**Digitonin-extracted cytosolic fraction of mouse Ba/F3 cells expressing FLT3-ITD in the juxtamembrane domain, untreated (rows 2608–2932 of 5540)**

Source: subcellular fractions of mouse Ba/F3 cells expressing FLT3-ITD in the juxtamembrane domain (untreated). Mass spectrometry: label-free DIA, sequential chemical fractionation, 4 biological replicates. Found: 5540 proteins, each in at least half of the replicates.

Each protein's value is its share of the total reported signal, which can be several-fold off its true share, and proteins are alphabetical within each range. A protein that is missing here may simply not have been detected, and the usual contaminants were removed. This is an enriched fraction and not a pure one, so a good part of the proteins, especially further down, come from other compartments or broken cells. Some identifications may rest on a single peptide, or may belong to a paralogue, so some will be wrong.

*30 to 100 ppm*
• 2700097O09Rik
• 4930430F08Rik
• Acsf2 | annotated in: mitochondrion
• Actr5 | annotated in: nucleus
• Aftph | annotated in: cytoplasm and perinuclear region
• Akr1b10
• Alkbh6 | annotated in: cytoplasm and nucleus
• Ankle2 | annotated in: endoplasmic reticulum
• Ankrd13a | annotated in: cell membrane and late endosome
• Ankrd17 | annotated in: cytoplasm and nucleus
• Ankzf1 | annotated in: cytoplasm
• Aplf | annotated in: nucleus and chromosome
• Araf
• Arhgap5 | annotated in: cytoplasm and cell membrane
• Arhgap9
• Arih2 | annotated in: nucleus and cytoplasm
• Arl8b | annotated in: late endosome membrane and lysosome
• Asb3 | annotated in: cytoplasm
• Ascc1 | annotated in: nucleus
• Ascc2 | annotated in: nucleus
• Aspscr1 | annotated in: endomembrane system and endoplasmic reticulum
• Atg2b | annotated in: preautophagosomal structure membrane and lipid droplet
• Atp6v1d | annotated in: membrane and cytoplasmic vesicle
• Atr | annotated in: nucleus and chromosome
• Bicd2 | annotated in: Golgi and cytoplasm
• Bloc1s4 | annotated in: cytoplasm
• Bod1l | annotated in: chromosome
• Camsap1 | annotated in: cytoplasm and cytoskeleton
• Casc3 | annotated in: cytoplasm and perinuclear region
• Casp1 | annotated in: cytoplasm and cell membrane
• Cbfa2t3 | annotated in: nucleus and nucleolus
• Cblb | annotated in: cytoplasm
• Cbll1 | annotated in: nucleus and nucleoplasm
• Cbx3 | annotated in: nucleus
• Cc2d1b | annotated in: nucleus
• Ccar1 | annotated in: cytoplasm and perinuclear region
• Ccdc117 | annotated in: cytoplasm and cytoskeleton
• Ccdc88a | annotated in: cell membrane and cytoplasm
• Ccdc91 | annotated in: membrane and Golgi
• Ccdc93 | annotated in: early endosome
• Ccnh | annotated in: nucleus
• Ccz1 | annotated in: lysosome
• Cd48 | annotated in: cell membrane and membrane raft
• Cdk17
• Cdkn1a | annotated in: cytoplasm and nucleus
• Cep170 | annotated in: cytoplasm and cytoskeleton
• Cfap20 | annotated in: nucleus and cytoplasm
• Chd1l | annotated in: nucleus and chromosome
• Chn2 | annotated in: membrane
• Cks1b
• Cnot3 | annotated in: nucleus and cytoplasm
• Cnpy3 | annotated in: endoplasmic reticulum
• Cog2 | annotated in: Golgi
• Cog4 | annotated in: cytoplasm and cytosol
• Col15a1 | annotated in: secreted and extracellular space
• Commd4 | annotated in: cytoplasm and nucleus
• Cpox | annotated in: mitochondrion
• Csf2rb2 | annotated in: membrane
• Cstf2t | annotated in: nucleus
• Ctso | annotated in: lysosome
• Cul4a
• Cxxc1 | annotated in: nucleus
• Dcaf5
• Dcaf7 | annotated in: cytoplasm and nucleus
• Ddhd1 | annotated in: cytoplasm
• Ddx19a | annotated in: cytoplasm and nucleus
• Ddx23
• Ddx27 | annotated in: nucleus and nucleolus
• Ddx49 | annotated in: nucleus and nucleolus
• Ddx56 | annotated in: nucleus and nucleolus
• Def6 | annotated in: cytoplasm and cell membrane
• Dek | annotated in: nucleus
• Dennd1a | annotated in: cytoplasmic vesicle and clathrin-coated vesicle membrane
• Dennd4a
• Dicer1 | annotated in: cytoplasm
• Dip2b | annotated in: cell projection and dendrite
• Dnajc17 | annotated in: cytoplasm and nucleus
• Dock11
• Dok1 | annotated in: cytoplasm and nucleus
• Dph2
• Dph6
• Dusp23 | annotated in: cytoplasm and cytosol
• Dync1li2 | annotated in: cytoplasm and cytoskeleton
• Eef2k
• Eif4enif1 | annotated in: cytoplasm and nucleus
• Elp4 | annotated in: cytoplasm and nucleus
• Engase | annotated in: cytoplasm and cytosol
• Epm2aip1 | annotated in: endoplasmic reticulum
• Ercc6l | annotated in: chromosome and centromere
• Exoc6 | annotated in: cytoplasm and perinuclear region
• Eya3 | annotated in: cytoplasm and nucleus
• Fam91a1 | annotated in: Golgi and cytoplasmic vesicle
• Fbxl15 | annotated in: cytoplasm
• Fes | annotated in: cytoplasm and cytosol
• Fgd3 | annotated in: cytoplasm and cytoskeleton
• Fibp | annotated in: nucleus and endomembrane system
• Fkbp15 | annotated in: cytoplasm and cell projection
• Fra10ac1 | annotated in: nucleus
• Ftsj1 | annotated in: cytoplasm and nucleus
• Fut8 | annotated in: Golgi
• Fv1
• Fxr2 | annotated in: cytoplasm and cytoplasmic ribonucleoprotein granule
• Galk2
• Gba
• Gigyf2
• Glmp | annotated in: lysosome
• Gmfg
• Gmpr2
• Gnai3 | annotated in: cytoplasm and cell membrane
• Gnl3l | annotated in: nucleus and nucleolus
• Gnpda1 | annotated in: cytoplasm
• Gpn1 | annotated in: cytoplasm and nucleus
• Grb7 | annotated in: cytoplasm and cell projection
• Gsdmdc1
• Gtf2h2 | annotated in: nucleus
• Gtf2h5 | annotated in: nucleus and cytoplasm
• H6pd | annotated in: endoplasmic reticulum
• Hdac4 | annotated in: nucleus and cytoplasm
• Herc1
• Hexim1 | annotated in: nucleus and cytoplasm
• Hmces | annotated in: chromosome
• Hspa13 | annotated in: microsome and endoplasmic reticulum
• Ints8 | annotated in: nucleus and chromosome
• Iqgap3
• Itpr2 | annotated in: endoplasmic reticulum and cytoplasmic vesicle
• Jmjd1c | annotated in: nucleus
• Kdm3a | annotated in: cytoplasm and nucleus
• Kdm4a | annotated in: nucleus
• Kdm8 | annotated in: nucleus and chromosome
• Keap1 | annotated in: cytoplasm and nucleus
• Khdrbs1 | annotated in: nucleus and cytoplasm
• Kif2a | annotated in: cytoplasm and cytoskeleton
• Kin | annotated in: nucleus and cytoplasm
• Klc1 | annotated in: cell projection and growth cone
• Kpna1 | annotated in: cytoplasm and nucleus
• Ksr1 | annotated in: cytoplasm and membrane
• Larp1b
• Lcp2 | annotated in: cytoplasm
• Ldlr | annotated in: cell membrane and membrane
• Lrba | annotated in: cell membrane and endoplasmic reticulum
• Lrch1 | annotated in: cytoplasm
• Lrch3 | annotated in: cytoplasm
• Lzic
• Man2a1 | annotated in: Golgi
• Map3k20 | annotated in: cytoplasm and nucleus
• Map4 | annotated in: cytoplasm and cytoskeleton
• Mapk3 | annotated in: cytoplasm and nucleus
• Mbd3 | annotated in: nucleus and chromosome
• Med16 | annotated in: nucleus
• Med17 | annotated in: nucleus
• Med23 | annotated in: nucleus
• Med24 | annotated in: nucleus
• Med4 | annotated in: nucleus
• Mettl2 | annotated in: cytoplasm
• Mettl3 | annotated in: nucleus and cytoplasm
• Micall1 | annotated in: recycling endosome membrane and late endosome membrane
• Mlh1 | annotated in: nucleus and chromosome
• Morf4l2 | annotated in: nucleus
• Mphosph10 | annotated in: nucleus and nucleolus
• Mpp1 | annotated in: cell membrane and cell projection
• Mta3 | annotated in: nucleus and cytoplasm
• Mtmr12 | annotated in: cytoplasm and sarcoplasmic reticulum
• Mtmr9 | annotated in: cytoplasm and cell projection
• Mvb12a | annotated in: cytoplasm and cytoskeleton
• Myo1f
• Nae1 | annotated in: cell membrane
• Ncapd3 | annotated in: nucleus
• Nck2 | annotated in: cytoplasm and endoplasmic reticulum
• Ncln | annotated in: endoplasmic reticulum
• Ncoa2 | annotated in: nucleus
• Ngly1 | annotated in: cytoplasm
• Nhp2 | annotated in: nucleus and nucleolus
• Nip7 | annotated in: nucleus and nucleolus
• Nkiras2 | annotated in: cytoplasm
• Nln | annotated in: mitochondrion and cytoplasm
• Nmd3 | annotated in: cytoplasm and nucleus
• Nmt2 | annotated in: cytoplasm and membrane
• Nol12 | annotated in: nucleus and nucleolus
• Nop14 | annotated in: nucleus and nucleolus
• Notch2 | annotated in: cell membrane and nucleus
• Nprl3 | annotated in: lysosome
• Nqo1 | annotated in: cytoplasm and cytosol
• Nsun5 | annotated in: nucleus and nucleolus
• Ntan1 | annotated in: cytoplasm
• Nudcd3
• Nxn | annotated in: cytoplasm and cytosol
• Ovca2
• Pcif1 | annotated in: nucleus
• Pclaf | annotated in: nucleus and cytoplasm
• Pcnp | annotated in: nucleus
• Pdlim2 | annotated in: cytoplasm and cytoskeleton
• Pdxp | annotated in: cytoplasm and cytosol
• Pdzd11 | annotated in: cytoplasm and cell junction
• Pdzd8 | annotated in: endoplasmic reticulum
• Peak1 | annotated in: cytoplasm and cytoskeleton
• Pggt1b
• Phactr4 | annotated in: cytoplasm and cell projection
• Pi4k2a | annotated in: Golgi and membrane raft
• Pi4kb | annotated in: endomembrane system and mitochondrion
• Pik3ap1 | annotated in: cytoplasm and cell membrane
• Pik3c3 | annotated in: midbody and late endosome
• Pitrm1 | annotated in: mitochondrion
• Plekha2 | annotated in: cytoplasm and cell membrane
• Pmf1 | annotated in: nucleus and chromosome
• Podxl | annotated in: apical cell membrane and cell projection
• Polr3a
• Ppan | annotated in: nucleus and nucleolus
• Ppm1a | annotated in: nucleus and cytoplasm
• Ppp1cc | annotated in: cytoplasm and nucleus
• Ppp4r2 | annotated in: cytoplasm and cytoskeleton
• Ppp4r3a | annotated in: cytoplasm and cytoskeleton
• Ppp6r1 | annotated in: cytoplasm
• Prkaca | annotated in: cytoplasm and cell membrane
• Prkca | annotated in: cytoplasm and cell membrane
• Prmt3 | annotated in: cytoplasm and cytosol
• Prmt6 | annotated in: nucleus
• Ptpn23 | annotated in: nucleus and cytoplasm
• Pttg1ip | annotated in: cell membrane and cytoplasm
• Rab6a | annotated in: Golgi and cytoplasmic vesicle
• Rabep2 | annotated in: cytoplasm and early endosome
• Rad9a | annotated in: nucleus
• Ralb | annotated in: cell membrane and midbody
• Rbl1 | annotated in: nucleus
• Rbm17 | annotated in: nucleus
• Rbm22 | annotated in: nucleus and cytoplasm
• Rbm42 | annotated in: nucleus and cytoplasm
• Rdh13 | annotated in: mitochondrion
• Rexo4 | annotated in: nucleus and nucleolus
• Rgs19 | annotated in: membrane
• Riok2 | annotated in: cytoplasm
• Riok3 | annotated in: cytoplasm
• Riox1 | annotated in: nucleus and nucleolus
• Rnasel | annotated in: cytoplasm and mitochondrion
• Rnf123 | annotated in: cytoplasm
• Rnf130 | annotated in: membrane and cytoplasm
• Rnf20 | annotated in: nucleus
• Rrp15
• Rrp7a | annotated in: nucleus and nucleolus
• Rrp9 | annotated in: nucleus and nucleolus
• Rsbn1 | annotated in: nucleus
• Runx1 | annotated in: nucleus
• Rwdd4
• S100a13 | annotated in: cytoplasm and secreted
• Scfd1 | annotated in: cytoplasm and endoplasmic reticulum
• Scpep1 | annotated in: secreted
• Scyl3 | annotated in: cytoplasm and Golgi
• Sf3b6 | annotated in: nucleus
• Sh3kbp1 | annotated in: cytoplasm and cytoskeleton
• Slbp | annotated in: cytoplasm and nucleus
• Smarcad1 | annotated in: nucleus and chromosome
• Smarcb1 | annotated in: nucleus
• Smg8
• Smyd3 | annotated in: cytoplasm and nucleus
• Snrpa | annotated in: nucleus
• Son | annotated in: nucleus
• Sp1 | annotated in: nucleus and cytoplasm
• Spag5 | annotated in: cytoplasm and cytoskeleton
• Spag9 | annotated in: cytoplasm and perinuclear region
• Spats2 | annotated in: cytoplasm
• Spg21 | annotated in: cytoplasm
• Spp1 | annotated in: secreted
• Spp2 | annotated in: secreted
• Srbd1
• Stk11 | annotated in: nucleus and cytoplasm
• Stk38l | annotated in: cytoplasm and cytoskeleton
• Strbp | annotated in: cytoplasm and cytoskeleton
• Strn | annotated in: cytoplasm and membrane
• Suclg2 | annotated in: mitochondrion
• Surf2
• Syap1 | annotated in: cytoplasm and perinuclear region
• Synj1 | annotated in: cytoplasm and perinuclear region
• Tada1 | annotated in: nucleus
• Taf2 | annotated in: nucleus
• Taok2 | annotated in: cytoplasmic vesicle membrane and cytoplasm
• Tbc1d13 | annotated in: membrane and cytoplasm
• Tfip11 | annotated in: cytoplasm and nucleus
• Thtpa | annotated in: cytoplasm
• Tia1 | annotated in: nucleus and cytoplasm
• Tk1 | annotated in: cytoplasm
• Tle4 | annotated in: nucleus
• Tmem263 | annotated in: membrane
• Tnfaip8l2 | annotated in: cytoplasm and nucleus
• Tom1 | annotated in: cytoplasm and endosome membrane
• Topbp1 | annotated in: nucleus and chromosome
• Tor2a
• Traf3ip3 | annotated in: cell membrane and Golgi
• Trafd1
• Trappc11 | annotated in: Golgi
• Trappc3 | annotated in: Golgi and endoplasmic reticulum
• Trim23 | annotated in: cytoplasm and endomembrane system
• Trim56 | annotated in: cytoplasm
• Trpv2 | annotated in: cell membrane and cytoplasm
• Tsen54 | annotated in: nucleus and nucleolus
• Txnrd3 | annotated in: cytoplasm and nucleus
• Uba5 | annotated in: cytoplasm and nucleus
• Uba7 | annotated in: cytoplasm and nucleus
• Ubxn6 | annotated in: cytoplasm and cytosol
• Upf2 | annotated in: cytoplasm and perinuclear region
• Upp1
• Usp24
• Usp28 | annotated in: nucleus and nucleoplasm
• Usp8 | annotated in: cytoplasm and nucleus
• Utp15 | annotated in: nucleus and nucleolus
• Utp3 | annotated in: nucleus and nucleolus
• Uxt | annotated in: cytoplasm and nucleus
• Vps11 | annotated in: late endosome membrane and lysosome
• Vps18 | annotated in: late endosome membrane and lysosome
• Vps33a | annotated in: cytoplasmic vesicle and late endosome membrane
• Vti1b | annotated in: early endosome membrane and late endosome membrane
• Washc3 | annotated in: early endosome
• Washc4 | annotated in: early endosome
• Wdr36
• Wdr37 | annotated in: cytoplasm and nucleus
• Wdr43 | annotated in: nucleus and nucleolus
• Wdr92
• Wnk1 | annotated in: cytoplasm and nucleus
• Wrnip1 | annotated in: nucleus and cytoplasm
• Xrcc1 | annotated in: nucleus and chromosome
• Ythdc2 | annotated in: cytoplasm and perinuclear region
• Zc3h18 | annotated in: nucleus
• Zc3h7a
• Zfand1 | annotated in: cytoplasm and stress granule
• Zmat2 | annotated in: nucleus
• Znf592 | annotated in: nucleus
• Znf622 | annotated in: cytoplasm and nucleus